== Fructose-1,6-bisphosphatase (CHLRE_07g338451v5) in Chlamydomonas reinhardtii ==

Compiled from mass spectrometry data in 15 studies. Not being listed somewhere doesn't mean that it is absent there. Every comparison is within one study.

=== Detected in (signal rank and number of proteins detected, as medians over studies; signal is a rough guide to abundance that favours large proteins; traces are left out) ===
cultured cells — #490 of 2200 (12 studies, middle half 330 to 700)

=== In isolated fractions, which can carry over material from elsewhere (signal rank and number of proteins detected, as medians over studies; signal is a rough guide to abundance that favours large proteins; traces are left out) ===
cultured cells, thylakoid membranes — #300 of 1300 (1 study)
cultured cells, membranes — #500 of 1800 (1 study)

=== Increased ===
very low CO2 (24 h) vs high CO2, in wild type — Chlamydomonas reinhardtii CC-4349 cells grown photoautotrophically — 14-fold (n=6)
very low CO2 (24 h) vs high CO2, in CP12 deletion mutant — Chlamydomonas reinhardtii CC-4349 cells grown photoautotrophically — 5.6-fold (n=6)